PA14_40430 – Putative O-Methyltransferase, Pseudomonas aeruginosa

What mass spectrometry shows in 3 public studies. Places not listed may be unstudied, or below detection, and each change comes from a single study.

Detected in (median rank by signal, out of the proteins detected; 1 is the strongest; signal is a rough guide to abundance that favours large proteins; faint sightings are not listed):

pellicle biofilm [rank 950 of 1800 (1 study)]

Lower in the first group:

nutrient-replete growth vs 48 h nitrogen starvation, in Pseudomonas aeruginosa UCBPP-PA14 cells in MOPS minimal medium: 13-fold (n=4)
3 h vs 1 h of growth, in Pseudomonas aeruginosa PA14 liquid cultures: 1.7-fold (n=4)